# Kdm4c (Lysine-specific demethylase 4C) in Mus musculus

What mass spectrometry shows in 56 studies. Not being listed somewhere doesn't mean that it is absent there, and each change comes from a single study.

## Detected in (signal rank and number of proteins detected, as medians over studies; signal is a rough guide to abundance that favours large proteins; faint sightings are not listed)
* MIN6 cells: #550 of 8300 (1 study)
* retina: #3100 of 7700 (1 study)
* CGR8 cells: #3100 of 6000 (1 study)
* Th2 cells: #3500 of 7200 (2 studies, 3300 to 3600)
* lymph node T cells: #3400 of 7000 (1 study)
* embryonic stem cells: #3000 of 5300 (18 studies, middle half 2200 to 3600)
* B cells: #3700 of 7500 (1 study)
* gastruloids: #3300 of 5500 (1 study)
* pluripotent stem cells: #3800 of 7000 (1 study)
* T cells: #4100 of 7400 (1 study)
* CD8+ T cells: #4300 of 7300 (2 studies, 3500 to 5100)
* bone marrow-derived macrophages: #4500 of 8000 (2 studies, 4400 to 4600)
* γδT17 cells: #4200 of 6100 (1 study)
* cytotoxic T cells: #4500 of 6800 (2 studies, 4400 to 4500)
* IMG microglial cells: #5300 of 8300 (1 study)
* hepatoma cells: #5400 of 8600 (1 study)

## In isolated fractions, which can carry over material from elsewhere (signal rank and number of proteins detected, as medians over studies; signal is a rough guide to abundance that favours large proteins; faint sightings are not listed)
* embryonic stem cells, nucleus: #950 of 4900 (2 studies, 540 to 1400)
* embryonic stem cells, chromatin: #1100 of 5700 (2 studies, 990 to 1200)
* bone marrow, cytoplasm: #1900 of 8000 (1 study)

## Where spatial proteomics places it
* nuclear chromatin: E14TG2a cells
* chromatin: E14TG2a cells

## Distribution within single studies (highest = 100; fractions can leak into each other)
* fractions of neural stem cells: nucleus 100, whole 32, cytosol 16

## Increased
* TLR9 ligand added vs none, in wild-type B cells stimulated with anti-IgM and anti-CD40 — splenic CD23+ B cells from mice, purified and stimulated in vitro — 2.1× (n=4)
* TLR9 ligand added vs none, in Rock1 knockout B cells stimulated with anti-IgM and anti-CD40 — splenic CD23+ B cells from mice, purified and stimulated in vitro — 1.9× (n=4)
* CD3/CD28 stimulation for 48 h vs not stimulated, Foxk1 knockout — CD8+ T cells from wild-type mice — 1.6× (n=4)
* 24 h of epiblast-like cell induction vs untreated — mouse embryonic stem cells (E14TG2a) differentiated towards epiblast-like cells — 1.5× (n=4)
* 2iL to serum/LIF for 1 day vs 2iL — mouse E14Tg2a embryonic stem cells — 1.6× (n=3)
* 2iL to serum/LIF for 3 days vs 2iL — mouse E14Tg2a embryonic stem cells — 2× (n=3)
* 2iL to serum/LIF for 7 days vs 2iL — mouse E14Tg2a embryonic stem cells — 1.7× (n=3)
* CHIR99021 only (PD0325901 withdrawn) for 1 day vs 2iL — mouse E14Tg2a embryonic stem cells — 1.5× (n=3); this study has 2 more such comparisons
* hypoxia (2% O2, 48 h) vs normoxia (20% O2) — mouse E14 embryonic stem cells cultured without feeders — 1.9× (n=2)
* hypoxia (2% O2, 7 days) vs normoxia (20% O2) — mouse E14 embryonic stem cells cultured without feeders — 2.1× (n=2)
* CMTR1 conditional knockout (Emx1-Cre) vs wild type — hippocampus of 10-week-old male mice — 1.3× (n=4)

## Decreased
* rapamycin vs no rapamycin, both with anti-IgM + anti-CD40 + IL-4 — primary B cells from mouse lymph nodes, activated in culture — quantified only in IgM+CD40+IL-4 (n=3)
* Compound 27 Elovl1 inhibitor (7 days) vs vehicle — membrane fraction of bone marrow cells from INR leukemic mice co-cultured with bone marrow endothelial cells — 1.9× (n=3)
* CD3/CD28 activation for 48 h vs non-stimulated, empty vector — primary CD4+ T cells from mice transduced with an empty vector — 1.6× (n=4)
* CYLD-deficient vs wild-type, day 4 of reprogramming — mouse embryonic fibroblasts and early iPSC colonies during reprogramming with Yamanaka factors — 1.9× (n=3)
* 2i + LIF medium vs serum + LIF medium — 46C mouse embryonic stem cells — 1.5× (n=2)
* 72 h vs 0 h — mouse embryonic stem cell-derived gastruloids — 1.5× (n=3)
* 96 h vs 0 h — mouse embryonic stem cell-derived gastruloids — 1.6× (n=3)
* 120 h vs 0 h — mouse embryonic stem cell-derived gastruloids — 2.1× (n=3)
* 48 h vs 0 h — mouse embryonic stem cell-derived gastruloids — 1.7× (n=3)
* IgE and IL-4 vs untreated — cultured primary mouse mast cells — 1.5× (n=4)
* IL-4 and IL-33 vs untreated — cultured primary mouse mast cells — 1.6× (n=4)
* IgE, IL-4 and IL-33 vs untreated — cultured primary mouse mast cells — 1.8× (n=4)
* early diplotene vs late pachytene spermatocytes — sorted male germ cells from mouse testis — quantified only in Late pachytene (n=3)

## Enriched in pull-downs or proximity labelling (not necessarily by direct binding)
* APEX2-CDK3 proximity labeling vs control AAV — biotin-phenol proximity-labeled streptavidin pull-downs from AAV-infected primary mouse cortical neurons — 3.6× (n=3)
* CBX7 reader-BASU pull-down vs nuclear BASU alone — streptavidin pull-downs of nuclear lysates from mouse embryonic stem cells expressing BASU-tagged constructs — 2.7× (n=4)
* CBX7-TAF3 dual reader-BASU pull-down vs nuclear BASU alone — streptavidin pull-downs of nuclear lysates from mouse embryonic stem cells expressing BASU-tagged constructs — 3.7× (n=4)
* TAF3 reader-BASU pull-down vs nuclear BASU alone — streptavidin pull-downs of nuclear lysates from mouse embryonic stem cells expressing BASU-tagged constructs — 2.6× (n=4)
* MBD1 MBD reader-BASU pull-down vs nuclear BASU alone — streptavidin pull-downs of nuclear lysates from mouse embryonic stem cells expressing BASU-tagged constructs — 2.1× (n=4)
* full-length ZFP57-TurboID pull-down vs TurboID alone — streptavidin pull-downs of biotinylated proteins from nuclei of mouse embryonic stem cells — 3.7× (n=4)

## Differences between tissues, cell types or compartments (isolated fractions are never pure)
* nucleus vs whole cell input — mouse neural stem cells — 3.1× higher (n=4)
* nucleus vs cytosol — mouse neural stem cells — 5.3× higher (n=4)

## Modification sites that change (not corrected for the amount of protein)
* S475 phosphorylation (Q8VCD7): Ybx1 shRNA knockdown vs non-targeting shRNA — mouse Ba/F3 pro-B cells expressing JAK2 V617F — 1.6× lower (n=4)
* S475 phosphorylation (Q8VCD7): quizartinib (24 h) vs untreated — mouse Ba/F3 cells expressing FLT3-ITD with the insertion in the juxtamembrane domain — 2.1× higher (n=4)
* S513 phosphorylation (Q8VCD7): 72 h of epiblast-like cell induction vs untreated — mouse embryonic stem cells (E14TG2a) differentiated towards epiblast-like cells — 2.8× lower (n=4)